# nle1 (Notchless protein homolog 1), Danio rerio

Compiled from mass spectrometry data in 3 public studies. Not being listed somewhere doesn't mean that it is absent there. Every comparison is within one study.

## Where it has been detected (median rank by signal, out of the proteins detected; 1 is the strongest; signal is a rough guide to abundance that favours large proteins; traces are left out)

  PAC2 cells | rank 2200 of 6400 (1 study)
  embryo | rank 2400 of 3800 (1 study)
  larval trunk | rank 4000 of 5700 (1 study)

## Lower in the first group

  zebrafish PAC2 embryonic cell line cultured cells | day 14 (stationary phase) vs day 8 (exponential phase) | 2× (n=4)
  zebrafish PAC2 embryonic cell line cultured cells | day 28 (late stationary phase) vs day 4 (early exponential phase) | 2× (n=3)
  zebrafish PAC2 embryonic cell line cultured cells | day 18 (early stationary phase) vs day 7 (mid-exponential phase) | 1.8× (n=3)